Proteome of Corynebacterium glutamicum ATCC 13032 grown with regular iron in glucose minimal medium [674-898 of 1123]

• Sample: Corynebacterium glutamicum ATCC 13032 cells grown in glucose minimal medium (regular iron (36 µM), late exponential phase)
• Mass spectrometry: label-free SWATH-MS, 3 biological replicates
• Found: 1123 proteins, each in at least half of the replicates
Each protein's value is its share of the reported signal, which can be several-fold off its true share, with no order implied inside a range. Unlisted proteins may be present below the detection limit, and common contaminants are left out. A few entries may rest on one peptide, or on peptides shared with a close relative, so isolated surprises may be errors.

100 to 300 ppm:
Id,Name
"62388927_group_cg0046,","probable ABC transport protein, ATP-binding compon"
"62388990_group_cg0124,","amn, AMP nucleosidase"
62389054_group_cg0199,"iolA, myo-Inositol catabolism, aldehyde dehydrogenase"
62389056_group_cg0202,"iolD, putative acetolactate synthase protein"
"62389084_group_cg0235,","emb, arabinosyltransferase"
62389296_group_cg0476,"murB, UDP-N-acetylenolpyruvoylglucosamine reductase"
62389329_group_cg0510,"hemD, uroporphyrinogen III synthase_methyltransferase"
62389373_group_cg0562,"nusG, transcription antitermination protein NusG"
"62389492_group_cg0697,",hypothetical protein cg0697
62389555_group_cg0768,"ABC-type cobalamin_Fe3+-siderophores transport system, ATPase component"
62389598_group_cg0814,"birA, biotin--protein ligase"
"62389622_group_cg0840,",hypothetical protein cg0840
"62389641_group_cg0861,","tmk, thymidylate kinase"
62389703_group_cg0928,"ABC-type cobalamin_Fe3+-siderophores transport system, ATPase component"
62389772_group_cg1005,"moeA2, molybdenum cofactor biosynthesis protein"
"62389868_group_cg1115,","ppx2, exopolyphosphatase"
62389873_group_cg1120,"ripA, transcriptional regulator of iron proteins, AraC family"
"62389956_group_cg1214,",cysteine sulfinate desulfinase_cysteine desulfurase or related enzyme
"62389977_group_cg1238,",hypothetical protein cg1238
62390119_group_cg1388,"nifS1, probable pyridoxal-phosphate-dependent aminotransferase_cysteine desulfinase"
62390197_group_cg1486,"ltbR, leucine and tryptophan biosynthesis regulator, transcriptional repressor, IclR family"
"62390224_group_cg4005,",putative secreted protein
62390385_group_cg1697,"aspA, aspartate ammonia-lyase (aspartase)"
62390504_group_cg1827,"aroB, 3-dehydroquinate synthase"
"62390651_group_cg1992,",hypothetical protein predicted by Glimmer
"62390692_group_cg2034,",hypothetical protein cg2034
62390748_group_cg2090,"suhB, myo-inositol-1(or 4)-monophosphatase"
"62390828_group_cg2179,",hypothetical protein cg2179
"62390859_group_cg2214,",predicted Fe-S-cluster redox enzyme
62390878_group_cg2238,"thiS, sulfur transfer protein involved in thiamine biosynthesis"
"62390910_group_cg2274,","predicted metal-binding, possibly nucleic acid-binding protein"
62390949_group_cg2318,ABC-type cobalamin_Fe3+-siderophores transport system component
62391012_group_cg2384,"idsA, putative geranylgeranyl pyrophosphate synthase"
"62391038_group_cg2412,",hypothetical protein cg2412
"62391049_group_cg2424,",hypothetical protein cg2424
"62391072_group_cg2451,",hypothetical protein cg2451
62391129_group_cg2513,"phoH2, phosphate starvation-inducible protein"
62391233_group_cg2623,"pcaI, -ketoadipate succinyl-CoA transferase subunit"
62391244_group_cg2635,"catB, chloromuconate cycloisomerase"
"62391280_group_cg2679,",hypothetical protein cg2679
62391288_group_cg2689,"glbO, hemoglobin-like protein"
62391401_group_cg2834,"cysE, serine O-acetyltransferase"
62391409_group_cg2842,"phoU, putative phosphate uptake regulator"
62391441_group_cg2883,SAM-dependent methyltransferase
"62391466_group_cg2910,","transcriptional regulator, LacI family"
"62391547_group_cg3001,",hypothetical protein cg3001
62391634_group_cg3099,"grpE, molecular chaperone GrpE (heat shock protein)"
"62391666_group_cg3131,",acetylornithine deacetylase or related deacylase
"62391840_group_cg3319,",hypothetical protein cg3319
62391870_group_cg3350,"nagK, fumarylpyruvate hydrolase"
62391915_group_cg3398,DNA or RNA helicase of superfamily II
62391931_group_cg3415,"pcnA, poly-A polymerase"

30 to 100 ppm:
Gene or accession,Protein
62388902_group_cg0012,"ssuR, sulphonate sulphur utilization transcriptional regulator SsuR"
"62388935_group_cg0055,",hypothetical protein cg0055
62388936_group_cg0057,"pknB, eukaryotic-type serine_threonine kinase"
"62388966_group_cg0092,",hypothetical protein cg0092
"62388988_group_cg0122,",putative glycerol 3-phosphate dehydrogenase
"62389001_group_cg0139,","bacterial regulatory proteins, DeoR family"
62389002_group_cg0141,glyoxalase_bleomycin resistance protein_dioxygenas
"62389014_group_cg0154,",haloacid dehalogenase-like hydrolase
"62389020_group_cg0161,",putative secreted or membrane protein
"62389047_group_cg0192,",hypothetical protein cg0192
62389059_group_cg0205,"iolH, myo-inositol catabolism protein"
"62389065_group_cg0211,",putative oxidoreductase
"62389100_group_cg0251,",quinone oxidoreductase
62389145_group_cg0302,DNA polymerase III subunit epsilon
"62389192_group_cg0355,",pyrophosphohydrolase
62389251_group_cg0423,"murB, UDP-N-acetylenolpyruvoylglucosamine reductase"
"62389271_group_cg0448,",hypothetical protein cg0448
62389288_group_cg0467,"cobalamin_Fe3+-siderophores transport system, secreted component"
"62389291_group_cg0470,",conserved secreted protein
62389304_group_cg0484,"cgtR4, putative two component response regulator"
"62389324_group_cg0504,",an NAD-dependent quinate dehydrogenase
62389365_group_cg0552,"menD, 2-oxoglutarate decarboxylase"
62389369_group_cg0556,"ubiE, ubiquinone_menaquinone biosynthesis methyltransferase"
"62389483_group_cg0687,","gcp, probable O-sialoglycoprotein endopeptidase"
"62389499_group_cg0704,",hypothetical protein cg0704
62389503_group_cg0709,"cgtR7, putative two component response regulator"
62389527_group_cg0736,"ABC-type transporter, ATPase component"
62389544_group_cg0756,"cstA, putative carbon starvation protein A"
"62389568_group_cg0781,",membrane protein
"62389574_group_cg0787,",transcriptional regulator
"62389624_group_cg0842,",putative DNA helicase
"62389625_group_cg0843,",helicase
"62389628_group_cg0847,",putative transcriptional regulator
"62389638_group_cg0858,",secreted protein
"62389639_group_cg0859,",hypothetical protein cg0859
62389642_group_cg0862,"mtrA, response regulator"
"62389653_group_cg0874,","uncharacterized ACR, COG2135"
"62389690_group_cg0911,",inositol monophosphatase
62389693_group_cg0915,"ftsX, putative cell division protein"
62389715_group_cg0945,23S ribosomal RNA methyltransferase
62389720_group_cg0950,"fkpA, probable FKBP-type peptidyl-prolyl cis-trans isome"
"62389725_group_cg0955,",secreted protein
"62389732_group_cg0964,",glutaredoxin or related protein
62389750_group_cg0983,"purN, phosphoribosylglycinamide formyltransferase"
"62389765_group_cg0998,",trypsin-like serine protease
62389768_group_cg1001,"mscL, large conductance mechanosensitive channel"
62389800_group_cg1038,"ksgA, dimethyladenosine transferase"
62389802_group_cg1040,ATPase component of ABC transporters with duplicated ATPase domains
"62389805_group_cg1044,",hypothetical protein cg1044
"62389808_group_cg1048,",haloacid dehalogenase_epoxide hydrolase family
"62389812_group_cg1052,","cmt3, corynomycolyl transferase"
"62389826_group_cg1068,",probable oxidoreductase
"62389829_group_cg1071,","pth1, peptidyl-tRNA hydrolase"
62389863_group_cg1109,"porB, anion-specific porin precursor"
"62389867_group_cg1113,",hypothetical protein cg1113
"62389892_group_cg1141,",hypothetical protein cg1141
"62389895_group_cg1144,",hypothetical protein cg1144
62389900_group_cg1150,NADPH-dependent FMN reductase
62389912_group_cg1164,"lytB, 4-hydroxy-3-methylbut-2-enyl diphosphate reductase"
62389959_group_cg1218,ADP-ribose pyrophosphatase
62389969_group_cg1229,"ykoC, transmembrane component YkoC of energizing module of thiamin-regulated ECF transporter for hydroxymethylpyrimidine"
"62389974_group_cg1234,",putative excinuclease ATPase subunit-UvrA-like protein
62389996_group_cg1256,"dapD, tetrahydrodipicolinate succinylase"
"62390004_group_cg1265,",hypothetical protein cg1265
"62390059_group_cg1324,",putative MarR-family regulatory protein
62390076_group_cg1343,"narH, probable respiratory nitrate reductase oxidoreduct"
62390084_group_cg1351,"moeA3, molybdopterin biosynthesis protein"
62390114_group_cg1383,"ABC-type molybdenum transport system, ATPase component"
62390130_group_cg1400,DNA polymerase III subunit epsilon
"62390135_group_cg1405,",siderophore-interacting protein
62390144_group_cg1418,ABC-type cobalamin_Fe3+-siderophores transport system secreted component
"62390151_group_cg1426,",putative glutathione S-transferase
"62390171_group_cg1452,",hypothetical protein cg1452
"62390176_group_cg1458,","2-hydroxyhepta-2,4-diene-1,7-dioate isomerase"
62390200_group_cg1490,NTP pyrophosphohydrolase including oxidative damage repair enzyme
62390305_group_cg1610,"parA2, putative chromosome partitioning ATPase protein"
"62390311_group_cg1616,","cmk, cytidylate kinase"
"62390326_group_cg1632,",hypothetical protein cg1632
"62390333_group_cg1641,",superfamily II DNA or RNA helicase
62390337_group_cg1645,SAM-dependent methyltransferase
62390369_group_cg1681,"pepE, proline dipeptidase"
"62390376_group_cg1688,",putative proteasome component
"62390378_group_cg1690,",putative proteasome component
"62390388_group_cg1700,",putative phosphatase_phosphohexomutase
"62390396_group_cg1708,",hypothetical protein cg1708
62390409_group_cg1722,GCN5-related N-acetyltransferase
"62390417_group_cg1732,",hypothetical protein cg1732
"62390420_group_cg1735,",secreted cell wall-associated hydrolase (invasion-associated protein)
62390476_group_cg1797,"ribH, riboflavin synthase subunit beta"
"62390482_group_cg1803,","fmt, methionyl-tRNA formyltransferase"
"62390486_group_cg1807,","dfp, phosphopantothenoylcysteine synthase_decarboxylase"
62390491_group_cg1812,"pyrF, orotidine 5'-phosphate decarboxylase"
62390494_group_cg1815,"pyrC, dihydroorotase"
"62390498_group_cg1821,",hypothetical protein cg1821
"62390519_group_cg1842,",putative secreted metalloprotease
"62390522_group_cg1845,",hypothetical protein cg1845
62390531_group_cg1856,Zn-dependent hydrolase
"62390536_group_cg1862,","apt, adenine phosphoribosyltransferase"
62390539_group_cg1867,"secD, protein export protein SecD"
62390569_group_cg1903,"ABC-type multidrug transport system, ATPase component"
"62390573_group_cg1907,",putative phosphopantothenoylcysteine synthetase_decarboxylase
"62390607_group_cg1943,",hypothetical protein cg1943
"62390691_group_cg2033,",putative secreted protein
"62390745_group_cg2087,",hypothetical protein cg2087
62390765_group_cg2109,"oxyR, hydrogen peroxide sensing regulator"
62390771_group_cg2115,"sugR, DeoR-type transcriptional regulator of ptsG, ptsS and cg2118-fruK-ptsF"
"62390778_group_cg2124,",hypothetical protein cg2124
62390792_group_cg2138,"gluC, glutamate permease"
62390799_group_cg2148,"bioM, ATPase component BioM of energizing module of biotin ECF transporter"
"62390809_group_cg2159,",hypothetical protein cg2159
62390819_group_cg2170,"truB, tRNA pseudouridine synthase B"
"62390835_group_cg2186,",hypothetical protein cg2186
"62390885_group_cg2247,",hypothetical protein cg2247
62390897_group_cg2260,"glnK, nitrogen regulatory protein PII"
62390943_group_cg2311,SAM-dependent methyltransferase
"62390978_group_cg2350,",hypothetical protein cg2350
"62390993_group_cg2365,",hypothetical protein cg2365
62390999_group_cg2371,"murD, UDP-N-acetylmuramoyl-L-alanyl-D-glutamate synthetase"
62391010_group_cg2382,GCN5-related N-acetyltransferase
62391031_group_cg2405,"qcrC, cytochrome C1"
62391047_group_cg2422,"lipB, lipoyltransferase"
"62391055_group_cg2431,",putative transcriptional regulator
"62391066_group_cg2444,",hypothetical protein cg2444
62391067_group_cg2445,"hmuO, probable HEME oxygenase"
"62391075_group_cg2453,",putative exoribonuclease
62391081_group_cg2459,"ptpA, protein-tyrosine-phosphatase"
62391089_group_cg2467,ABC transporter ATP-binding protein
"62391092_group_cg2471,",weakly conserved hypothetical protein
62391096_group_cg2474,"nagD, putative phosphatase in N-acetylglucosamine metabolism"
"62391121_group_cg2502,","fur, ferric uptake regulation protein"
62391145_group_cg2530,"treX, probable trehalose synthase"
"62391188_group_cg2575,",ankyrin repeat protein
"62391194_group_cg2582,",hypothetical protein cg2582
62391206_group_cg2595,"rplU, 50S ribosomal protein L21"
62391230_group_cg2620,"clpX, ATP-dependent protease ATP-binding subunit"
62391236_group_cg2626,"pcaD, -ketoadipate enol-lactone hydrolase"
"62391259_group_cg2651,",conserved hypothetical protein-fragment
"62391265_group_cg2661,",putative dithiol-disulfide isomerase involved in polyketide biosynthesis
62391276_group_cg2675,"ATPase component of ABC-type transport system, contains duplicated ATPase domains"
62391279_group_cg2678,"ABC-type dipeptide_oligopeptide_nickel transport systems, secreted component"
"62391284_group_cg2685,",short chain dehydrogenase
"62391302_group_cg2707,",hypothetical protein cg2707
"62391340_group_cg2751,",putative deoxyribonucleotide triphosphate pyrophosphatase
62391372_group_cg2791,50S ribosomal protein L36
"62391378_group_cg2797,",hypothetical protein cg2797
62391391_group_cg2811,"ABC-type transport system, involved in lipoprotein release, permease component"
62391398_group_cg2830,"pduO, adenosylcobalamin-dependent diol dehydratase gamma"
62391399_group_cg2831,"ramA, transcriptional regulator, acetate metabolism"
"62391418_group_cg2851,",4-amino-4-deoxychorismate lyase
62391465_group_cg2909,"otsB, trehalose phosphatase"
"62391514_group_cg2962,",uncharacterized enzyme involved in biosynthesis of extracellular polysaccharides
"62391556_group_cg3014,",hypothetical protein cg3014
"62391559_group_cg3017,",hypothetical protein cg3017
"62391561_group_cg3019,",putative secreted protein
"62391572_group_cg3031,",hypothetical protein cg3031
"62391575_group_cg3034,","def, peptide deformylase"
62391577_group_cg3036,"xthA, exodeoxyribonuclease III"
"62391581_group_cg3040,","predicted epimerase, PhzC_PhzF homolog"
"62391620_group_cg3085,",alkanal monooxygenase alpha chain
62391633_group_cg3098,"dnaJ, chaperone with DnaK, heat shock protein (DnaJ protein)"
"62391688_group_cg3155,","dcd, deoxycytidine triphosphate deaminase"
"62391700_group_cg3167,",hypothetical protein cg3167
"62391719_group_cg3190,",membrane-associated phospholipid phosphatase
"62391725_group_cg3196,","glf, UDP-galactopyranose mutase"
"62391726_group_cg3197,","psp5, putative secreted protein"
"62391731_group_cg3202,","bacterial regulatory proteins, GntR family"
62391849_group_cg3328,"mutM2, probable formamidopyrimidine-DNA glycosylase protein"
"62391852_group_cg3331,","ogt, methylated-DNA--protein-cysteine methyltransferase"
62391869_group_cg3349,"nagL, maleylpyruvate isomerase"
62391884_group_cg3365,"ulaA, ascorbate-specific PTS system enzyme IIC"
"62391893_group_cg3374,",putative NADH-dependent flavin oxidoreductase
"62391894_group_cg3375,",predicted nucleoside-diphosphate-sugar epimerase
"62391913_group_cg3396,","membrane protease subunit, stomatin_prohibitin homologs"